## Homo sapiens NVL (Nuclear valosin-containing protein-like) (entries 1 to 242 of 484)

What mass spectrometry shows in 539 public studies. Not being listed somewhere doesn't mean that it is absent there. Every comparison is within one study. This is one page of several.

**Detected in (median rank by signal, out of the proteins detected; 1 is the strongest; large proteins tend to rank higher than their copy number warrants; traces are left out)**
• cultured breast cell line: rank 770 of 6900 (1 study)
• OV231 cells: rank 840 of 7200 (1 study)
• Flp-In T-REx 293 cells: rank 930 of 8300 (1 study)
• OCI-Ly1 cells: rank 940 of 7900 (1 study)
• trophectoderm-like cells: rank 1100 of 8600 (1 study)
• D283 Med cells: rank 1100 of 9600 (1 study)
• NCI-H1568 cells: rank 1000 of 7200 (1 study)
• NCI-H929 cells: rank 1200 of 8500 (1 study)
• OCI cells: rank 700 of 2900 (1 study)
• RC-K8 cells: rank 1200 of 7800 (1 study)
• JJN-3 cells: rank 1300 of 8400 (1 study)
• naive pluripotent stem cells: rank 950 of 4300 (1 study)
• dental pulp stem cells: rank 960 of 4400 (1 study)
• KYSE-270 cells: rank 1400 of 8300 (1 study)
• PEO1 cells: rank 1300 of 6300 (1 study)
• SK-BR-3 cells: rank 1200 of 5700 (2 studies, 330 to 2100)
• MDA-MB-231-LM2 cells: rank 1300 of 5600 (1 study)
• HaCaT cells (Homo sapiens with Human alphaherpesvirus 1): rank 1300 of 5800 (1 study)
• 293T cells (Homo sapiens with Severe acute respiratory syndrome coronavirus 2): rank 1500 of 7600 (1 study)
• TEX cells: rank 1500 of 6800 (1 study)
• T-REx-293 cells: rank 1500 of 7100 (2 studies, 1300 to 1700)
• ovarian clear cell carcinoma cells: rank 1400 of 6100 (1 study)
• OV81.2 cells: rank 1500 of 7200 (1 study)
• NT2-D1 cells: rank 1300 of 4800 (1 study)
• cervical squamous cell carcinoma cells: rank 1500 of 6300 (1 study)
• Hep3B2.1-7 cells: rank 1500 of 6600 (1 study)
• Huh7 cells (Homo sapiens with Severe acute respiratory syndrome coronavirus 2): rank 1700 of 7600 (1 study)
• NALM-6 cells: rank 1800 of 8100 (1 study)
• MEL202 R625G-DEG cells: rank 1800 of 7900 (1 study)
• embryonic stem cells: rank 1700 of 7200 (5 studies, 1400 to 2500)
• SCC13 cells: rank 1300 of 4400 (1 study)
• THP-1 macrophages (Homo sapiens with Vaccinia virus): rank 1800 of 7200 (1 study)
• HEK293T cells (Homo sapiens with Severe acute respiratory syndrome coronavirus 2): rank 1500 of 5200 (1 study)
• K029A cells: rank 1700 of 6600 (1 study)
• KBM-7 cells: rank 1800 of 7500 (1 study)
• 1321N1 cells: rank 2200 of 11000 (1 study)
• LM2 cells: rank 1900 of 7400 (1 study)
• HEK293T cells: rank 1600 of 5700 (37 studies, middle half 1200 to 2000)
• 293T cells: rank 1600 of 5400 (2 studies, 1500 to 1700)
• cancer cell lines: rank 1800 of 6900 (2 studies, 990 to 2700)
• MD55A3 cells: rank 2000 of 7700 (1 study)
• N/TERT-1 keratinocytes: rank 1900 of 6900 (1 study)
• A-498 cells: rank 2000 of 7400 (1 study)
• LNCaP cells: rank 1800 of 6000 (7 studies, 990 to 3200)
• BT-20 cells: rank 2100 of 8100 (1 study)
• RPMI-8226 cells: rank 1800 of 6200 (2 studies, 1700 to 1900)
• HEK293 cells: rank 1900 of 7000 (34 studies, middle half 1500 to 2500)
• osteosarcoma cells: rank 2000 of 7100 (1 study)
• Flp-In 293 cells: rank 2100 of 7700 (1 study)
• A2780 cells: rank 2100 of 7600 (2 studies, 1400 to 2700)
• proximal tubular epithelial cells: rank 1900 of 6400 (1 study)
• TIG-3 cells: rank 2000 of 6700 (1 study)
• urothelial cells (Homo sapiens with BK polyomavirus): rank 2100 of 7500 (1 study)
• urothelial cells: rank 2100 of 7500 (1 study)
• OVCAR-8 cells: rank 2000 of 6600 (1 study)
• SNU-423 cells: rank 2000 of 6600 (1 study)
• Huh7 cells (Homo sapiens with MERS coronavirus): rank 2000 of 6900 (1 study)
• HaCaT cells: rank 2300 of 8400 (3 studies, 1300 to 4300)
• stem cell-derived cerebral organoids: rank 1900 of 5600 (1 study)
• germinal vesicle oocytes: rank 2000 of 6000 (1 study)
• brain endothelial cells: rank 2400 of 8500 (1 study)
• pancreatic cancer cells: rank 2000 of 6300 (3 studies, 1700 to 2100)
• neural stem cells: rank 2400 of 8400 (2 studies, 1600 to 3300)
• KMS-34 cells: rank 1800 of 4700 (1 study)
• bone marrow plasma cells: rank 2000 of 5900 (1 study)
• aortic endothelial cells: rank 2500 of 8600 (1 study)
• SeAx cells: rank 1600 of 3500 (1 study)
• 2-cell embryo: rank 2100 of 6100 (1 study)
• hCMEC/D3 cells: rank 2000 of 5500 (2 studies, 78 to 3900)
• HL-60 cells: rank 2000 of 5800 (2 studies, 1600 to 2500)
• renal proximal tubular epithelial cells: rank 2300 of 7500 (1 study)
• Mast97 cells: rank 2500 of 8700 (1 study)
• iPSC-derived neurons: rank 2400 of 8100 (3 studies, 2400 to 5700)
• renal proximal tubular epithelial cells (Homo sapiens with BK polyomavirus): rank 2400 of 7500 (1 study)
• induced pluripotent stem cells: rank 2400 of 7700 (15 studies, middle half 2000 to 2900)
• bone marrow mesenchymal stem cells: rank 2300 of 7100 (1 study)
• Huh7 cells (Homo sapiens with SARS coronavirus): rank 2200 of 6500 (1 study)
• A549 cells (Homo sapiens with Human adenovirus C serotype 5): rank 2100 of 5600 (1 study)
• MOLT-4 cells: rank 2100 of 5600 (2 studies, 2000 to 2200)
• COR-L24 cells: rank 2600 of 8500 (1 study)
• SUM159PT cells: rank 2300 of 6400 (3 studies, 1500 to 3400)
• CD4+ T cells: rank 2500 of 7700 (2 studies, 1600 to 3400)
• SU.86.86 cells: rank 2500 of 7900 (1 study)
• skeletal muscle fibers: rank 1600 of 3200 (1 study)
• iPSC-derived midbrain progenitor cells: rank 2300 of 6700 (1 study)
• SK-MEL-28 cells: rank 3000 of 11000 (1 study)
• iPSC-derived cardiomyocytes: rank 2600 of 8600 (2 studies, 2300 to 2900)
• U1 cells (Homo sapiens with Human immunodeficiency virus 1): rank 2300 of 6400 (1 study)
• kidney endothelial cells: rank 2700 of 8500 (1 study)
• U937 cells: rank 2100 of 5400 (6 studies, 1800 to 2400)
• VM-Cub-1 cells: rank 1400 of 2400 (1 study)
• MIA PaCa-2 cells: rank 2300 of 6100 (7 studies, 1900 to 4100)
• RKO cells: rank 2400 of 7000 (5 studies, 1600 to 2700)
• A549-hACE2 cells (Homo sapiens with Severe acute respiratory syndrome coronavirus 2): rank 2400 of 6700 (1 study)
• K562 cells: rank 2500 of 6900 (17 studies, middle half 2100 to 2900)
• SK-MEL-2 cells: rank 2400 of 6600 (1 study)
• giant cell tumor of bone cells: rank 2500 of 7000 (1 study)
• SIG-M5 cells: rank 2300 of 5800 (1 study)
• KCNR cells: rank 2800 of 8700 (1 study)
• MDA-MB-468 cells: rank 2300 of 6200 (4 studies, 1300 to 3600)
• VCaP cells: rank 2500 of 7100 (1 study)
• T-ALL cells: rank 2600 of 7500 (1 study)
• A549-hACE2 cells: rank 2500 of 6700 (1 study)
• embryoid bodies: rank 2600 of 7200 (1 study)
• prostate tumor orthograft (Homo sapiens with Mus musculus): rank 1700 of 3000 (1 study)
• OCI-AML5 cells: rank 2400 of 5900 (1 study)
• MAST109 cells: rank 2900 of 8700 (1 study)
• MCF10A cells: rank 2600 of 7200 (5 studies, 860 to 3400)
• lung endothelial cells: rank 2900 of 8500 (1 study)
• KG-1 cells: rank 2500 of 6000 (1 study)
• SK-N-BE(2) cells: rank 2400 of 5600 (1 study)
• A549 cells (Homo sapiens with Influenza A virus): rank 2900 of 8600 (3 studies, 1900 to 3800)
• iPS cells: rank 2100 of 4300 (3 studies, 1600 to 4500)
• QBI-293 cells: rank 2700 of 7000 (1 study)
• OCI-AML2 cells: rank 2500 of 6100 (1 study)
• BT-474 cells: rank 2800 of 7700 (2 studies, 1300 to 4300)
• SKM-1 cells: rank 2500 of 6000 (1 study)
• MM.1S cells: rank 2500 of 5900 (7 studies, 1300 to 3200)
• HEK293 Flp-In cells: rank 3000 of 8400 (1 study)
• LM3 cells: rank 2400 of 5300 (1 study)
• MM6 cells: rank 2500 of 5900 (1 study)
• THP-1 cells: rank 2400 of 5500 (14 studies, middle half 1900 to 3000)
• HT-1080 cells: rank 3000 of 8500 (2 studies)
• Huh7 cells: rank 2800 of 7500 (8 studies, middle half 2300 to 3700)
• PLB-985 cells: rank 2500 of 5900 (1 study)
• mammary xenograft tumor (Homo sapiens with Mus musculus): rank 3000 of 8100 (1 study)
• SK-N-BE(2) cells (Homo sapiens with Human alphaherpesvirus 3): rank 2500 of 5600 (1 study)
• HMy2.C1R cells: rank 2900 of 7700 (1 study)
• HAP1 cells: rank 2800 of 7100 (11 studies, middle half 1800 to 3000)
• cardiac endothelial cells: rank 3100 of 8400 (1 study)
• fibroblasts (Homo sapiens with Human betaherpesvirus 5): rank 2800 of 6900 (1 study)
• A375 cells: rank 2700 of 6200 (9 studies, middle half 2400 to 3400)
• Patu-T cells: rank 1800 of 2800 (1 study)
• SCaBER cells: rank 2500 of 5400 (1 study)
• liver endothelial cells: rank 3200 of 8400 (1 study)
• colorectal cancer organoids: rank 2700 of 6200 (1 study)
• blood outgrowth endothelial cells: rank 3200 of 8300 (1 study)
• acute myeloid leukemia cells: rank 2300 of 4300 (1 study)
• LNCaP AI cells: rank 2900 of 6700 (1 study)
• cultured cancer cells: rank 3200 of 8300 (1 study)
• A549-ACE2 cells (Homo sapiens with Severe acute respiratory syndrome coronavirus 2): rank 2500 of 5200 (3 studies, 1600 to 2900)
• T47D cells: rank 2700 of 5700 (2 studies, 1300 to 4100)
• A549-ACE2 cells: rank 2600 of 5100 (3 studies, 1600 to 2800)
• MCF7 cells: rank 2900 of 6600 (13 studies, middle half 2000 to 3400)
• Ishikawa cells: rank 3000 of 6800 (1 study)
• OVCAR-3 cells: rank 3400 of 8700 (2 studies, 1400 to 5300)
• LS180 cells: rank 3800 of 11000 (1 study)
• glioblastoma cells: rank 3100 of 7200 (1 study)
• SEM cells: rank 3300 of 8100 (1 study)
• A549 cells (Homo sapiens with Simian adenovirus Y25 with Severe acute respiratory syndrome coronavirus 2): rank 2900 of 6400 (1 study)
• mesenchymal stem cells: rank 3000 of 6900 (2 studies, 1600 to 4400)
• peripheral blood AML blasts: rank 2700 of 5500 (1 study)
• neural progenitor cells: rank 3100 of 7500 (2 studies, 3000 to 3300)
• TT cells: rank 3300 of 8100 (1 study)
• A1847 cells: rank 2400 of 4400 (1 study)
• iPSC-derived neuronal cells: rank 3200 of 7600 (1 study)
• RS4;11 cells: rank 2800 of 5800 (1 study)
• THP-1 macrophages: rank 2700 of 5500 (5 studies, 1700 to 3300)
• osteoblasts: rank 3100 of 7100 (1 study)
• SW480 and SW620 cells: rank 2200 of 3700 (1 study)
• Ramos cells: rank 3000 of 6600 (1 study)
• Merkel cell carcinoma xenograft tumor (Homo sapiens with Mus musculus): rank 3800 of 11000 (1 study)
• BT-549 cells: rank 3200 of 7500 (1 study)
• NCI-H660 cells: rank 3600 of 9500 (1 study)
• SW1990 cells: rank 3100 of 7000 (1 study)
• skin-derived mast cells: rank 2400 of 4100 (1 study)
• gastric cancer cell lines: rank 3300 of 7500 (1 study)
• SD-1 cells: rank 2900 of 5700 (1 study)
• Mono-Mac-6 cells: rank 2900 of 6000 (1 study)
• ML-2 cells: rank 2900 of 5800 (1 study)
• HUVEC-CS cells: rank 2900 of 5900 (1 study)
• HFFF-TERT fibroblasts: rank 3200 of 6900 (2 studies, 2700 to 3700)
• pluripotent stem cells: rank 2900 of 5600 (1 study)
• KM12L4a cells: rank 2900 of 5600 (1 study)
• WPMY-1 cells: rank 2100 of 3100 (1 study)
• 22Rv1 cells: rank 3000 of 6000 (5 studies, 2500 to 4000)
• OCI-AML3 cells: rank 2800 of 5100 (2 studies, 2700 to 2800)
• PC-3 cells: rank 3400 of 7500 (4 studies, 1700 to 6200)
• Kasumi-1 cells: rank 2800 of 5000 (2 studies, 2600 to 2900)
• fibroblasts (Homo sapiens with human cytomegalovirus): rank 3200 of 6600 (1 study)
• dermal microvascular endothelial cells: rank 3200 of 6700 (2 studies, 3000 to 3400)
• ME-1 cells: rank 3000 of 5800 (1 study)
• HFFF-TERT fibroblasts (Homo sapiens with Vaccinia virus): rank 3300 of 6900 (2 studies, 2700 to 3800)
• A549 cells: rank 3300 of 7100 (16 studies, middle half 2700 to 3800)
• BE(2)-C cells: rank 2900 of 5400 (2 studies, 1700 to 4100)
• PSN1 cells: rank 3700 of 8900 (1 study)
• H9 embryonic stem cells: rank 2700 of 4600 (1 study)
• LPS141 cells: rank 3200 of 6600 (1 study)
• MOLM-13 cells: rank 3500 of 7600 (2 studies, 3200 to 3800)
• LS1034 cells: rank 3500 of 7900 (1 study)
• OE33 cells: rank 3000 of 5500 (1 study)
• GP2d cells: rank 3200 of 6200 (1 study)
• iPSC-derived cardiac cells: rank 3300 of 6800 (1 study)
• BeWo b30 cells: rank 2400 of 3400 (1 study)
• KM12 cells: rank 3300 of 6700 (1 study)
• T cells: rank 2800 of 4700 (2 studies, 2400 to 3100)
• EOL-1 cells: rank 3100 of 5900 (1 study)
• 1BR3-hTERT cells: rank 3500 of 7400 (1 study)
• hematopoietic stem cells: rank 2400 of 3500 (1 study)
• HMC3 cells: rank 3700 of 8100 (2 studies, 3100 to 4200)
• THP-1 cells (Homo sapiens with Semliki Forest virus): rank 2900 of 4900 (1 study)
• NB4 cells: rank 3100 of 6000 (1 study)
• Jurkat cells: rank 3300 of 6500 (11 studies, middle half 2100 to 3600)
• UT-7 cells: rank 3100 of 5900 (1 study)
• HPAC cells: rank 3200 of 6100 (1 study)
• NCI-H2030 cells: rank 3200 of 6200 (1 study)
• iPSC-derived neural cells: rank 3700 of 8300 (1 study)
• KG-1a cells: rank 3200 of 6000 (1 study)
• SNU-C5 cells (Homo sapiens with Escherichia coli): rank 3900 of 9100 (1 study)
• mesangial cells: rank 3400 of 6800 (1 study)
• A549-ACE2 cells (Homo sapiens with Severe acute respiratory syndrome-related coronavirus): rank 2900 of 4800 (1 study)
• HCT-15 cells: rank 3100 of 5400 (1 study)
• hTERT RPE-1 cells: rank 3700 of 7800 (2 studies, 2700 to 4700)
• PL-21 cells: rank 3200 of 5700 (1 study)
• DLD-1 cells: rank 3700 of 7800 (4 studies, 1300 to 4500)
• A431 cells: rank 3700 of 8000 (2 studies, 2700 to 4800)
• skin fibroblasts: rank 2700 of 4100 (1 study)
• SW480 cells: rank 3700 of 7900 (5 studies, 3300 to 6200)
• SKOV3-IP1 cells: rank 3300 of 6300 (1 study)
• HK-2 cells: rank 2900 of 4600 (2 studies, 2700 to 3100)
• SNU-C5 cells: rank 3800 of 8000 (1 study)
• SW620 cells: rank 3500 of 6800 (3 studies, 3400 to 3700)
• HT-29 cells: rank 3900 of 8300 (4 studies, 1400 to 5600)
• lentoid bodies: rank 4000 of 8700 (1 study)
• kidney tubular epithelial cells: rank 4100 of 9200 (1 study)
• A375R cells: rank 3200 of 5600 (1 study)
• DU145 cells: rank 3400 of 6200 (2 studies, 2900 to 3900)
• LP-1 cells: rank 3900 of 8100 (1 study)
• Calu-3 cells (Homo sapiens with Severe acute respiratory syndrome coronavirus 2): rank 3700 of 7400 (2 studies, 3400 to 4100)
• HEL92.1.7 cells: rank 3300 of 5800 (1 study)
• SK-N-BE(2)-C cells: rank 3000 of 4700 (1 study)
• OPM-2 cells: rank 3900 of 8100 (1 study)
• MDA-MB-231 cells: rank 3400 of 6200 (10 studies, middle half 2300 to 4000)
• SET-2 cells: rank 3400 of 5900 (1 study)
• Hs 578T cells: rank 3300 of 5600 (2 studies, 2900 to 3600)
• induced neurons: rank 3800 of 7600 (3 studies, 1100 to 4500)
• cancer-associated fibroblasts: rank 3500 of 6400 (1 study)
• CD34+ hematopoietic stem/progenitor cells: rank 3700 of 7000 (1 study)
• CD8+ CAR-T cells: rank 3500 of 6400 (1 study)
• RPE-1 cells: rank 3000 of 4600 (1 study)
• ERα-CALUX cells: rank 3000 of 4700 (1 study)
• VL-17A cells: rank 3500 of 6100 (1 study)